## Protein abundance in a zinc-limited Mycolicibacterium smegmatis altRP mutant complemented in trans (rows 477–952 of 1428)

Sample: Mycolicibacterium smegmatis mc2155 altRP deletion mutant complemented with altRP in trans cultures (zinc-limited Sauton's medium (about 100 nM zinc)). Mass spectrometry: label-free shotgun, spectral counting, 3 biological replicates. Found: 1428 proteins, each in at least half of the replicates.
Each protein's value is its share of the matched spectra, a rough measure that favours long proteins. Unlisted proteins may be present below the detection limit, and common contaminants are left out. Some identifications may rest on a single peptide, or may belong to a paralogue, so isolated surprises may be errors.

477. MSMEG_6214 GatB/Yqey domain protein: 0.051%
478. MSMEG_6191 Translation initiation inhibitor: 0.051%
479. MSMEG_5431: 0.051%
480. MSMEG_6101: 0.051%
481. MSMEG_3682 SGNH hydrolase-type esterase domain-containing protein: 0.05%
482. MSMEG_0424 Hsp20/alpha crystallin family protein: 0.05%
483. atpF ATP synthase subunit b: 0.05%
484. MSMEG_3872 Precorrin-8X methylmutase: 0.05%
485. MSMEG_3804 Phage shock protein A (IM30): 0.049%
486. MSMEG_2976: 0.049%
487. MSMEG_0629 Trans-aconitate 2-methyltransferase: 0.049%
488. MSMEG_3581 FabG protein: 0.049%
489. MSMEG_6407 Cof-like hydrolase: 0.049%
490. MSMEG_5484 Uncharacterized protein: 0.048%
491. MSMEG_5114 Acyl-CoA synthase: 0.048%
492. MSMEG_1809 Sulfurtransferase: 0.048%
493. MSMEG_4262 Cytochrome bc1 complex Rieske iron-sulfur subunit: 0.048%
494. MSMEG_1770 CsbD-like domain-containing protein: 0.048%
495. MSMEG_2081 Acyl-CoA dehydrogenase: 0.047%
496. kgd Multifunctional 2-oxoglutarate metabolism enzyme: 0.047%
497. MSMEG_0312: 0.047%
498. MSMEG_5852: 0.047%
499. MSMEG_0923 DUF2993 domain-containing protein: 0.047%
500. MSMEG_2786 Hydrolase, alpha/beta fold family protein: 0.047%
501. MSMEG_3545 Chitin-binding protein: 0.047%
502. MSMEG_2790 Exported alanine and valine rich protein: 0.047%
503. MSMEG_2800 NADPH-dependent fmn reductase: 0.046%
504. MSMEG_1996 N5,N10-methylenetetrahydromethanopterin reductase-related protein: 0.046%
505. MSMEG_0084 Phosphocarrier protein HPr: 0.046%
506. MSMEG_4504: 0.046%
507. MSMEG_3594 Anthranilate dioxygenase reductase: 0.046%
508. MSMEG_6354 Serine esterase, cutinase family protein: 0.046%
509. MSMEG_0121 Rhamnolipids biosynthesis 3-oxoacyl-[acyl-carrier-protein] reductase: 0.046%
510. MSMEG_3073: 0.046%
511. MSMEG_3494 Secreted protein: 0.045%
512. MSMEG_4287 Integral membrane protein: 0.045%
513. acnA Aconitate hydratase A: 0.045%
514. MSMEG_2625: 0.045%
515. MSMEG_0537 DUF5313 domain-containing protein: 0.045%
516. MSMEG_3952 Uncharacterized protein: 0.045%
517. MSMEG_5685 DNA-binding protein: 0.045%
518. MSMEG_3220: 0.045%
519. MSMEG_2669 Hydrolase: 0.045%
520. MSMEG_0356 Acetyltransferase: 0.045%
521. MSMEG_2746 Conserved hypothetical alanine and leucine rich protein: 0.045%
522. MSMEG_0231 Thiamine-binding protein domain-containing protein: 0.045%
523. rpmG2 Large ribosomal subunit protein bL33B: 0.044%
524. MSMEG_5006 Phosphohistidine phosphatase: 0.044%
525. MSMEG_4320 Alkyl hydroperoxide reductase E: 0.044%
526. MSMEG_4948 L-threonylcarbamoyladenylate synthase: 0.044%
527. rpsA Small ribosomal subunit protein bS1: 0.044%
528. MSMEG_6581 Oxidoreductase, short chain dehydrogenase/reductase family protein: 0.044%
529. MSMEG_3422 D-isomer specific 2-hydroxyacid dehydrogenase, NAD-binding: 0.043%
530. MSMEG_2963 Bacterial extracellular solute-binding protein, family protein 5: 0.043%
531. apt Adenine phosphoribosyltransferase: 0.043%
532. MSMEG_6414 Septum formation-related domain-containing protein: 0.043%
533. bfrB Ferritin BfrB: 0.043%
534. MSMEG_3880 F420H(2)-dependent biliverdin reductase: 0.043%
535. MSMEG_5943 Peroxisomal multifunctional enzyme type 2: 0.043%
536. MSMEG_4658 Sugar ABC transporter substrate-binding protein: 0.043%
537. MSMEG_0098 Methyltransferase: 0.043%
538. MSMEG_6411 Uncharacterized protein: 0.043%
539. MSMEG_5198 Probable enoyl-CoA hydratase EchA17: 0.043%
540. ureA Urease subunit gamma: 0.043%
541. clpC1 ATP-dependent Clp protease ATP-binding subunit ClpC1: 0.042%
542. MSMEG_2421 OsmC-like protein: 0.042%
543. MSMEG_3680 PASTA domain-containing protein: 0.042%
544. MSMEG_1654 Isocitrate dehydrogenase [NADP]: 0.042%
545. MSMEG_1048 Probable enoyl-CoA hydratase EchA17: 0.042%
546. MSMEG_5691 DUF3027 domain-containing protein: 0.042%
547. MSMEG_4954: 0.042%
548. MSMEG_2122 Dihydroxyacetone kinase, L subunit: 0.042%
549. rmlD dTDP-4-dehydrorhamnose reductase: 0.042%
550. MSMEG_5236 Dienelactone hydrolase family protein: 0.042%
551. cspA Probable cold shock protein A: 0.042%
552. ilvE Branched-chain-amino-acid aminotransferase: 0.042%
553. MSMEG_6452 [NADP+] succinate-semialdehyde dehydrogenase: 0.042%
554. MSMEG_0645 Beta-1,3-glucanase: 0.042%
555. MSMEG_5701: 0.042%
556. rpsO Small ribosomal subunit protein uS15: 0.042%
557. MSMEG_4693 Uncharacterized protein: 0.042%
558. MSMEG_1999 Uncharacterized protein: 0.041%
559. MSMEG_3434 Peptidyl-prolyl cis-trans isomerase: 0.041%
560. MSMEG_1947 Glutaredoxin domain-containing protein: 0.041%
561. MSMEG_2989 LacI family protein transcriptional regulator: 0.041%
562. MSMEG_1344: 0.041%
563. MSMEG_6933: 0.041%
564. MSMEG_0435 Allophanate hydrolase subunit 2: 0.041%
565. rplV Large ribosomal subunit protein uL22: 0.041%
566. MSMEG_3819 Uncharacterized protein: 0.04%
567. MSMEG_0535 GntR-family protein transcriptional regulator: 0.04%
568. MSMEG_5672: 0.04%
569. MSMEG_4232: 0.04%
570. MSMEG_3903 Low molecular weight antigen MTB12: 0.04%
571. MSMEG_6202 Secreted protein: 0.04%
572. MSMEG_2919 2-dehydropantoate 2-reductase: 0.04%
573. MSMEG_3204 Nitroreductase: 0.04%
574. tal Transaldolase: 0.039%
575. ddl D-alanine--D-alanine ligase: 0.039%
576. MSMEG_2363 Amino acid-binding ACT: 0.039%
577. MSMEG_2661 DUF306 domain-containing protein: 0.039%
578. MSMEG_0863 Short chain dehydrogenase: 0.039%
579. MSMEG_1819: 0.039%
580. MSMEG_4465 Cutinase: 0.038%
581. MSMEG_0824 KANL3/Tex30 alpha/beta hydrolase-like domain-containing protein: 0.038%
582. MSMEG_5471: 0.038%
583. MSMEG_3170 Conserved domain protein: 0.038%
584. MSMEG_0559 Probable cold shock protein A: 0.038%
585. MSMEG_5209 Hydrolase, alpha/beta fold family protein: 0.038%
586. derI2 D-erythrulose-4-phosphate isomerase 2: 0.038%
587. MSMEG_6305 Uncharacterized protein: 0.038%
588. MSMEG_3033: 0.038%
589. MSMEG_5048 EcsC protein family protein: 0.038%
590. MSMEG_4967 Luciferase-like domain-containing protein: 0.038%
591. MSMEG_4977 3'(2'),5-bisphosphonucleoside 3'(2')-phosphohydrolase: 0.037%
592. MSMEG_4488 Hydrolase, nudix family protein: 0.037%
593. MSMEG_3674 PASTA domain-containing protein: 0.037%
594. MSMEG_5592 Luciferase-like domain-containing protein: 0.037%
595. MSMEG_6565 N-acetyltransferase domain-containing protein: 0.037%
596. MSMEG_6595 Secreted protein: 0.037%
597. chdC Coproheme decarboxylase: 0.037%
598. prcB Proteasome subunit beta: 0.037%
599. MSMEG_6319 Penicillin-binding protein, transpeptidase: 0.037%
600. rpmJ Large ribosomal subunit protein bL36: 0.037%
601. MSMEG_5089 Uncharacterized protein: 0.037%
602. MSMEG_6352 DUF4334 domain-containing protein: 0.037%
603. MSMEG_1981 Deazaflavin-dependent nitroreductase family protein: 0.037%
604. MSMEG_2511 Siderophore utilization protein: 0.036%
605. MSMEG_3544 Luciferase-like domain-containing protein: 0.036%
606. MSMEG_4672: 0.036%
607. MSMEG_2177 Fmnh2-utilizing oxygenase: 0.036%
608. tatA Sec-independent protein translocase protein TatA: 0.036%
609. MSMEG_0930 Serine 3-dehydrogenase: 0.036%
610. MSMEG_6073 Uncharacterized tRNA/rRNA methyltransferase MSMEG_6073/MSMEI_5913: 0.036%
611. MSMEG_3127 Conserved protein, DUF59: 0.036%
612. MSMEG_1063 Uncharacterized protein: 0.036%
613. MSMEG_5414 Septum formation initiator subfamily protein, putative: 0.036%
614. MSMEG_0415 NADH-fmn oxidoreductase: 0.036%
615. MSMEG_4899: 0.036%
616. MSMEG_6353 Delta3,5-delta2,4-dienoyl-CoA isomerase: 0.036%
617. MSMEG_1475 Luciferase-like domain-containing protein: 0.036%
618. MSMEG_2476 MarR family protein transcriptional regulatory protein: 0.036%
619. MSMEG_3424 S-adenosyl-L-methionine-dependent methyltransferase: 0.036%
620. MSMEG_6425 Rhodanese-like domain protein: 0.035%
621. MSMEG_4454: 0.035%
622. MSMEG_1016 Secreted protein: 0.035%
623. MSMEG_4752 DUF3618 domain-containing protein: 0.035%
624. fadD32 Long-chain-fatty-acid--AMP ligase FadD32: 0.035%
625. MSMEG_0636 SnoaL-like domain-containing protein: 0.035%
626. MSMEG_3583 Monooxygenase: 0.035%
627. MSMEG_3042: 0.035%
628. ilvC Ketol-acid reductoisomerase (NADP(+)): 0.035%
629. ahpD Alkyl hydroperoxide reductase AhpD: 0.035%
630. MSMEG_4527 assimilatory sulfite reductase (ferredoxin): 0.035%
631. MSMEG_3743: 0.035%
632. MSMEG_5568 Clavaldehyde dehydrogenase: 0.035%
633. MSMEG_1089 Uncharacterized protein: 0.035%
634. aroG Phospho-2-dehydro-3-deoxyheptonate aldolase AroG: 0.034%
635. MSMEG_2763 dUTPase: 0.034%
636. MSMEG_2016: 0.034%
637. MSMEG_5170 Pyridoxamine 5'-phosphate oxidase family protein: 0.034%
638. MSMEG_4353 Uncharacterized protein: 0.034%
639. MSMEG_2760 Polyphosphate glucokinase: 0.034%
640. MSMEG_1940 Hydrolase, alpha/beta fold family protein: 0.034%
641. MSMEG_2176 Peptidyl-tRNA hydrolase: 0.034%
642. MSMEG_4579 Phosphoglycerate mutase family protein: 0.034%
643. MSMEG_3173 asparaginase: 0.034%
644. ald Alanine dehydrogenase: 0.033%
645. MSMEG_0050 Cell wall synthesis protein Wag31: 0.033%
646. MSMEG_1526 Cutinase: 0.033%
647. MSMEG_4385 ABC transporter oligopeptide binding protein: 0.033%
648. MSMEG_3443 Uncharacterized protein: 0.033%
649. MSMEG_5890 Uncharacterized protein: 0.033%
650. MSMEG_0632 Uncharacterized protein: 0.033%
651. MSMEG_3450: 0.033%
652. MSMEG_0987 Transmembrane protein: 0.033%
653. MSMEG_0242 Haemophore haem-binding domain-containing protein: 0.033%
654. mycP1 Mycosin-1: 0.033%
655. MSMEG_4180: 0.033%
656. sodA Superoxide dismutase [Mn]: 0.033%
657. rplT Large ribosomal subunit protein bL20: 0.033%
658. MSMEG_0451 Oxidoreductase, FAD-linked: 0.033%
659. MSMEG_3810 Hydrolase: 0.033%
660. MSMEG_4190 3'(2'),5-bisphosphonucleoside 3'(2')-phosphohydrolase: 0.033%
661. MSMEG_5827 Glyoxalase family protein: 0.033%
662. MSMEG_2700 DUF3046 domain-containing protein: 0.032%
663. MSMEG_1341 MaoC family protein: 0.032%
664. MSMEG_0758 Peptidase M50: 0.032%
665. MSMEG_6052 ABC transport protein, ATP-binding subunit: 0.032%
666. MSMEG_0882 Uncharacterized protein: 0.032%
667. MSMEG_4673: 0.032%
668. MSMEG_0029 Anthranilate synthase component 2: 0.032%
669. MSMEG_5116 DUF309 domain-containing protein: 0.032%
670. MSMEG_4471 MarR-family protein transcriptional regulator: 0.032%
671. MSMEG_1820: 0.032%
672. MSMEG_6277: 0.032%
673. MSMEG_0970 Phosphoglycerate mutase family protein: 0.031%
674. gatB Aspartyl/glutamyl-tRNA(Asn/Gln) amidotransferase subunit B: 0.031%
675. MSMEG_3646 Transcriptional regulator, MerR family protein: 0.031%
676. MSMEG_6180 Secreted protein: 0.031%
677. MSMEG_1268 Nudix hydrolase: 0.031%
678. MSMEG_0033 Serine/threonine protein phosphatase PstP: 0.031%
679. MSMEG_2666 Multimeric flavodoxin WrbA: 0.031%
680. MSMEG_6043: 0.031%
681. MSMEG_0116 Taurine import ATP-binding protein TauB: 0.031%
682. pnp Polyribonucleotide nucleotidyltransferase: 0.031%
683. rplP Large ribosomal subunit protein uL16: 0.031%
684. MSMEG_3216 thioredoxin-dependent peroxiredoxin: 0.031%
685. inhA Enoyl-[acyl-carrier-protein] reductase [NADH]: 0.031%
686. ung Uracil-DNA glycosylase: 0.031%
687. MSMEG_4307 GTP cyclohydrolase 1 type 2 homolog: 0.03%
688. MSMEG_4273 Integral membrane protein: 0.03%
689. MSMEG_5702 Molybdenum cofactor synthesis domain protein: 0.03%
690. MSMEG_4187 Cell envelope protein: 0.03%
691. MSMEG_3123: 0.03%
692. MSMEG_6343 Phosphoesterase: 0.03%
693. MSMEG_6583 Acyl-CoA:diacylglycerol acyltransferase: 0.03%
694. MSMEG_1884 Uncharacterized protein: 0.03%
695. MSMEG_4251 Cyclase/dehydrase: 0.03%
696. MSMEG_2571 Cupin 2, conserved barrel: 0.03%
697. MSMEG_5470 Molybdopterin molybdenumtransferase: 0.03%
698. MSMEG_2407 Aldo-keto reductase MSMEG_2407/MSMEI_2346: 0.03%
699. MSMEG_3144 Membrane protein: 0.03%
700. MSMEG_2372: 0.029%
701. fbiA Phosphoenolpyruvate transferase: 0.029%
702. MSMEG_5544 Oxidoreductase, short chain dehydrogenase/reductase family protein: 0.029%
703. MSMEG_0102 Acyl-CoA dehydrogenase: 0.029%
704. rpsN Small ribosomal subunit protein uS14A: 0.029%
705. MSMEG_6601 Protein kinase: 0.029%
706. MSMEG_2450 Adenosylmethionine--8-amino-7-oxononanoate transaminase: 0.029%
707. MSMEG_4340 NAD/mycothiol-dependent formaldehyde dehydrogenase: 0.029%
708. MSMEG_1236 Mpr protein: 0.029%
709. katG1 Catalase-peroxidase 1: 0.029%
710. MSMEG_6104: 0.029%
711. MSMEG_6457 Oxidoreductase molybdopterin binding domain, putative: 0.029%
712. MSMEG_3214 Restriction endonuclease: 0.029%
713. MSMEG_6752 Glucanase: 0.029%
714. MSMEG_1416 Pyridine nucleotide-disulphide oxidoreductase: 0.028%
715. MSMEG_2007 HpcE protein: 0.028%
716. MSMEG_6759: 0.028%
717. MSMEG_2623 Tat (Twin-arginine translocation) pathway signal sequence domain protein: 0.028%
718. MSMEG_4308 Tyrosine-protein kinase PtkA: 0.028%
719. MSMEG_4485: 0.028%
720. MSMEG_2616: 0.028%
721. MSMEG_0640 Oligopeptide transport ATP-binding protein OppD: 0.028%
722. aroC Chorismate synthase: 0.028%
723. MSMEG_5363 Uncharacterized protein: 0.028%
724. obg GTPase Obg: 0.028%
725. MSMEG_4647 Carbohydrate kinase, PfkB, putative: 0.028%
726. MSMEG_0884 Glyoxalase family protein: 0.028%
727. MSMEG_3636 Ferric iron-binding periplasmic protein of ABC transporter: 0.027%
728. MSMEG_3067: 0.027%
729. MSMEG_5058 Trehalose import ATP-binding protein SugC: 0.027%
730. coaX Type III pantothenate kinase: 0.027%
731. MSMEG_0912 3-hydroxybutyryl-CoA dehydrogenase: 0.027%
732. MSMEG_3632: 0.027%
733. MSMEG_4220 Pyridoxal phosphate homeostasis protein: 0.027%
734. MSMEG_3044: 0.027%
735. MSMEG_3051: 0.027%
736. MSMEG_1852: 0.027%
737. MSMEG_0089 Chromosome condensation protein: 0.027%
738. menB 1,4-dihydroxy-2-naphthoyl-CoA synthase: 0.026%
739. MSMEG_3513 Enhanced intracellular survival protein: 0.026%
740. MSMEG_2784: 0.026%
741. MSMEG_1183: 0.026%
742. MSMEG_2365: 0.026%
743. MSMEG_4321 DUF3052 domain-containing protein: 0.026%
744. MSMEG_5298 Uncharacterized protein: 0.026%
745. MSMEG_4328 3-oxoacyl-[acyl-carrier-protein] synthase 2: 0.026%
746. MSMEG_0901 DUF779 domain-containing protein: 0.026%
747. MSMEG_3148 DUF58 domain-containing protein: 0.026%
748. thrC Threonine synthase: 0.026%
749. mutT1 8-oxo-(d)GTP phosphatase: 0.026%
750. MSMEG_1060 Lsr2 protein: 0.026%
751. lexA LexA repressor: 0.026%
752. MSMEG_5037 Oxidoreductase, FAD-binding: 0.026%
753. MSMEG_2942 Glyoxalase/bleomycin resistance protein/dioxygenase superfamily protein: 0.025%
754. MSMEG_6394 Carboxylesterase Culp6 homolog: 0.025%
755. MSMEG_0943: 0.025%
756. MSMEG_1393 Threonine rich protein: 0.025%
757. sepF Cell division protein SepF: 0.025%
758. MSMEG_1675 Pyrimidine-nucleoside phosphorylase: 0.025%
759. MSMEG_6329 Glycolipid-binding family protein: 0.025%
760. rpoC DNA-directed RNA polymerase subunit beta': 0.025%
761. MSMEG_2516 Oxidoreductase: 0.025%
762. MSMEG_5898 Virulence factor Mce family protein: 0.025%
763. MSMEG_3904 LppK protein: 0.025%
764. MSMEG_3822 Regulatory protein GntR, HTH: 0.025%
765. ispE 4-diphosphocytidyl-2-C-methyl-D-erythritol kinase: 0.025%
766. MSMEG_0862 Molybdopterin molybdenumtransferase: 0.025%
767. MSMEG_2920 Aldo/keto reductase: 0.025%
768. MSMEG_0702 Monooxygenase: 0.025%
769. MSMEG_1957 Hydrolase: 0.024%
770. MSMEG_2687 Carveol dehydrogenase: 0.024%
771. MSMEG_2792 Clp amino terminal domain protein: 0.024%
772. MSMEG_5645 ABC transporter domain-containing protein: 0.024%
773. MSMEG_0505 Probable sugar ABC transporter, substrate-binding protein, putative: 0.024%
774. mca Mycothiol S-conjugate amidase: 0.024%
775. MSMEG_0214 L-sorbosone dehydrogenase: 0.024%
776. MSMEG_5611 Spore protein: 0.024%
777. MSMEG_3829 Esterase: 0.024%
778. MSMEG_4475 LppP protein: 0.024%
779. MSMEG_2269 NHL repeat protein: 0.024%
780. MSMEG_0791: 0.024%
781. MSMEG_6757 Glycerol operon regulatory protein: 0.024%
782. MSMEG_0373 3-ketoacyl-CoA thiolase: 0.023%
783. dcd dCTP deaminase, dUMP-forming: 0.023%
784. MSMEG_3477 Possible inv protein: 0.023%
785. MSMEG_1655 Hydrolase, alpha/beta fold family protein, putative: 0.023%
786. MSMEG_1891 Abasic site processing protein: 0.023%
787. MSMEG_1680 Fimbrial assembly protein FimA: 0.023%
788. MSMEG_4884 Uncharacterized protein: 0.023%
789. MSMEG_3240 DNA-binding response regulator, LuxR family protein: 0.023%
790. MSMEG_5736 Cyclase/dehydrase: 0.023%
791. MSMEG_4261 Cytochrome bc1 complex cytochrome c subunit: 0.023%
792. MSMEG_6209 Uncharacterized protein: 0.023%
793. MSMEG_1090 Amidase: 0.023%
794. rpsL Small ribosomal subunit protein uS12: 0.023%
795. MSMEG_4275: 0.023%
796. otsA Trehalose-6-phosphate synthase: 0.023%
797. pyrG CTP synthase: 0.023%
798. MSMEG_1305 TetR family protein regulatory protein: 0.022%
799. MSMEG_6185 NTP pyrophosphohydrolase: 0.022%
800. MSMEG_6103: 0.022%
801. MSMEG_5897 Virulence factor mce family protein: 0.022%
802. MSMEG_6929 Integral membrane protein MviN, putative: 0.022%
803. MSMEG_5676 citrate synthase (unknown stereospecificity): 0.022%
804. MSMEG_0282 Ethyl tert-butyl ether degradation protein EthD: 0.022%
805. MSMEG_5615 DUF985 domain-containing protein: 0.022%
806. MSMEG_6683 thioredoxin-dependent peroxiredoxin: 0.022%
807. MSMEG_6802 ABC transporter ATP-binding protein: 0.022%
808. MSMEG_0823 Septum formation-related domain-containing protein: 0.022%
809. MSMEG_0146 Mosc domain protein: 0.022%
810. MSMEG_2708 Uncharacterized protein: 0.022%
811. mqo Probable malate:quinone oxidoreductase: 0.022%
812. MSMEG_6242 Methanol:N,N-dimethyl-4-nitrosoaniline oxidoreductase: 0.022%
813. MSMEG_0790 Hydrolase, NUDIX family protein: 0.022%, found in 2 of 3
814. MSMEG_1038 GTP cyclohydrolase II: 0.022%, found in 2 of 3
815. hisC Histidinol-phosphate aminotransferase: 0.021%
816. MSMEG_5773 Fatty acid desaturase: 0.021%
817. MSMEG_0982 Immunogenic protein: 0.021%
818. MSMEG_0779 Short-chain dehydrogenase/reductase SDR: 0.021%
819. MSMEG_4681 DUF1542 domain-containing protein: 0.021%
820. MSMEG_1578 Peptidase M22, glycoprotease: 0.021%
821. MSMEG_5276 3-hydroxyisobutyryl-CoA hydrolase: 0.021%
822. MSMEG_0247 Secreted peptidase: 0.021%
823. MSMEG_3764 UPF0434 protein MSMEG_3764: 0.021%
824. MSMEG_4688 Uncharacterized protein: 0.021%
825. MSMEG_4974 Rrf2 family protein (Putative transcriptional regulator): 0.021%
826. MSMEG_1751 Norsolorinic acid reductase: 0.021%
827. MSMEG_6212 Hemerythrin HHE cation binding domain subfamily protein, putative: 0.021%
828. MSMEG_6402 Decaprenylphosphoryl-5-phosphoribose phosphatase: 0.021%
829. MSMEG_3103: 0.021%
830. MSMEG_0918 Transcriptional regulator, XRE family protein: 0.021%
831. glnA Glutamine synthetase: 0.021%
832. MSMEG_4361 DUF1918 domain-containing protein: 0.021%
833. MSMEG_5121 Aminotransferase: 0.021%
834. MSMEG_1850: 0.021%
835. MSMEG_2209 Transcriptional regulator, GntR family protein: 0.021%
836. atpFH ATP synthase subunit b-delta: 0.02%
837. MSMEG_5778 Alcohol dehydrogenase, zinc-binding: 0.02%
838. MSMEG_5786 Thiredoxin: 0.02%
839. pup Prokaryotic ubiquitin-like protein Pup: 0.02%
840. MSMEG_4910: 0.02%
841. MSMEG_0771 Oxidoreductase YqjQ: 0.02%
842. MSMEG_3667 Carboxylic ester hydrolase: 0.02%
843. MSMEG_3066: 0.02%
844. MSMEG_2441: 0.02%
845. MSMEG_4518 Alpha-helical coiled-coil protein: 0.02%
846. MSMEG_2142 Gp36 protein: 0.02%
847. MSMEG_0020 Periplasmic binding protein: 0.02%
848. rimM Ribosome maturation factor RimM: 0.02%
849. MSMEG_3777: 0.02%
850. pheA Prephenate dehydratase: 0.02%
851. MSMEG_5614 3-keto-5-aminohexanoate cleavage enzyme: 0.02%
852. MSMEG_5505 DUF1707 domain-containing protein: 0.02%
853. rlmN Probable dual-specificity RNA methyltransferase RlmN: 0.02%
854. MSMEG_1061 Phosphohydrolase: 0.02%
855. MSMEG_3495 MmpS5 protein: 0.019%
856. MSMEG_6233 Metallo-beta-lactamase domain-containing protein: 0.019%
857. MSMEG_6309 ABC transporter, ATP-binding protein: 0.019%
858. MSMEG_6029 Serine aminopeptidase S33 domain-containing protein: 0.019%
859. MSMEG_3684 Nuclear transport factor 2 (NTF2) domain family protein: 0.019%
860. MSMEG_5536 Intracellular chorismate mutase: 0.019%
861. MSMEG_5797 DUF3073 domain-containing protein: 0.019%
862. MSMEG_5405 Transcriptional regulator, ArsR family protein: 0.019%
863. MSMEG_1944 Membrane protein: 0.019%
864. MSMEG_5684: 0.019%
865. MSMEG_4934 Corrinoid adenosyltransferase: 0.019%
866. trpD Anthranilate phosphoribosyltransferase: 0.019%
867. MSMEG_3257: 0.019%
868. MSMEG_2388: 0.019%
869. MSMEG_4298: 0.019%
870. MSMEG_0052 Uncharacterized protein: 0.019%
871. pE Acyltransferase PE: 0.019%
872. MSMEG_1937 Probable adenylyltransferase/sulfurtransferase MoeZ: 0.019%
873. tsaD tRNA N6-adenosine threonylcarbamoyltransferase: 0.019%
874. metXA Homoserine O-acetyltransferase: 0.019%
875. MSMEG_6416 Phosphoglycerate mutase family protein: 0.019%
876. MSMEG_5721 Acetyl-CoA acetyltransferase: 0.018%
877. MSMEG_1403 Cutinase superfamily protein: 0.018%
878. MSMEG_6215 SIMPL domain-containing protein: 0.018%
879. MSMEG_4221 Purine nucleoside phosphorylase: 0.018%
880. dxr 1-deoxy-D-xylulose 5-phosphate reductoisomerase: 0.018%
881. menG Demethylmenaquinone methyltransferase: 0.018%
882. MSMEG_6046 Cation ABC transporter, ATP-binding protein, putative: 0.018%
883. MSMEG_4595 Probable serine/threonine-protein kinase PknH, putative: 0.018%
884. MSMEG_4632 Saccharopine dehydrogenase: 0.018%
885. rpoB DNA-directed RNA polymerase subunit beta: 0.018%
886. MSMEG_4304 Regulatory protein: 0.018%
887. MSMEG_6044 HTH-type transcriptional regulator MSMEG_6044/MSMEI_5883: 0.018%
888. MSMEG_5073 Putative O-methyltransferase MSMEG_5073/MSMEI_4947: 0.018%
889. MSMEG_5715 Luciferase-like domain-containing protein: 0.018%
890. MSMEG_2271: 0.018%
891. MSMEG_0686 Oxidoreductase: 0.018%
892. MSMEG_1703 Amidohydrolase: 0.018%
893. MSMEG_3630 Transcriptional repressor, CopY family protein: 0.017%
894. MSMEG_5101 ESX-1 secretion-associated protein: 0.017%
895. MSMEG_5703: 0.017%
896. MSMEG_5924 Lipoprotein LpqN: 0.017%
897. MSMEG_5545 Formamidopyrimidine-DNA glycosylase: 0.017%
898. MSMEG_1046 ABC-type molybdenum transport system, ATPase component: 0.017%
899. MSMEG_4032 Zinc-binding alcohol dehydrogenase: 0.017%
900. MSMEG_3028: 0.017%
901. MSMEG_6075: 0.017%
902. dapF Diaminopimelate epimerase: 0.017%
903. MSMEG_6784 Beta-lactamase: 0.017%
904. MSMEG_4309 protein-tyrosine-phosphatase: 0.017%
905. MSMEG_6471 Glycine/D-amino acid oxidase: 0.017%
906. MSMEG_1394 Probable conserved transmembrane protein: 0.017%
907. MSMEG_4382 Dehydrogenase/reductase SDR family protein member 10: 0.017%
908. mabA 3-oxoacyl-[acyl-carrier-protein] reductase MabA: 0.017%
909. MSMEG_2017 Transcriptional regulator, MerR family protein: 0.017%
910. MSMEG_3875: 0.017%
911. serS Serine--tRNA ligase: 0.017%
912. MSMEG_1417 Glyoxalase family protein: 0.017%
913. MSMEG_0976 Uncharacterized protein: 0.017%
914. MSMEG_2037 Luciferase-like domain-containing protein: 0.017%
915. MSMEG_0069 Translation initiation factor IF-2 protein: 0.016%
916. MSMEG_0696 Alanine-rich protein: 0.016%
917. MSMEG_2628: 0.016%
918. MSMEG_4399 Mucin: 0.016%
919. MSMEG_0469 Transcriptional regulatory protein PadR: 0.016%
920. MSMEG_3852 Putative aliphatic sulfonates-binding protein: 0.016%
921. MSMEG_0097 Oxidoreductase, zinc-binding dehydrogenase family protein: 0.016%
922. MSMEG_0480 Transcriptional regulator, GntR family protein: 0.016%
923. MSMEG_3855 Lipoprotein: 0.016%
924. MSMEG_5834 Metallo-beta-lactamase superfamily protein: 0.016%
925. rph Ribonuclease PH: 0.016%
926. MSMEG_2779 DUF3000 domain-containing protein: 0.016%
927. MSMEG_3558 Carboxymethylenebutenolidase: 0.016%
928. MSMEG_6219 ATPase family protein associated with various cellular activities (AAA): 0.016%
929. MSMEG_3244 Uncharacterized protein: 0.016%
930. MSMEG_6521 ABC-type quaternary amine transporter: 0.016%
931. MSMEG_2391: 0.016%
932. MSMEG_2649: 0.016%
933. MSMEG_4757 Fatty acid synthase: 0.016%
934. MSMEG_5164 Zinc-type alcohol dehydrogenase-like protein: 0.016%
935. MSMEG_5798: 0.016%
936. rpmI Large ribosomal subunit protein bL35: 0.016%
937. MSMEG_5875 Uncharacterized protein: 0.015%
938. MSMEG_3776: 0.015%
939. MSMEG_2733 Uncharacterized protein: 0.015%
940. MSMEG_2415 Hemerythrin HHE cation binding region: 0.015%
941. MSMEG_5174 HTH-type transcriptional regulator MSMEG_5174/MSMEI_5040: 0.015%
942. MSMEG_2175 Nitrilotriacetate monooxygenase component A: 0.015%
943. MSMEG_6886 Transcriptional regulator: 0.015%
944. MSMEG_6409 Acyltransferase family protein: 0.015%
945. MSMEG_2839 Transcriptional accessory protein: 0.015%
946. MSMEG_6848 Oxidoreductase: 0.015%
947. MSMEG_0967 Peptidase: 0.015%
948. MSMEG_6182 Transmembrane protein: 0.015%
949. pth Peptidyl-tRNA hydrolase: 0.015%
950. MSMEG_0117 Hydrolase: 0.015%
951. MSMEG_1826 dTDP-RhA:a-D-GlcNAc-diphosphoryl polyprenol, a-3-L-rhamnosyl transferase: 0.015%
952. MSMEG_1114 Short chain dehydrogenase: 0.015%